LOC100816629 DUF7733 domain-containing protein in Glycine max [I1JXY0]

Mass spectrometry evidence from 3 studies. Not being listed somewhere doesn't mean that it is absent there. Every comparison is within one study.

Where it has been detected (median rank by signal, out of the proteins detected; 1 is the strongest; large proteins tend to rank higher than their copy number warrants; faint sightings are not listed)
• tempeh (microbial community with Glycine max)	rank 190 of 1100 (1 study)
• alternative protein food	rank 620 of 4300 (1 study)
• seed	rank 2500 of 3500 (1 study)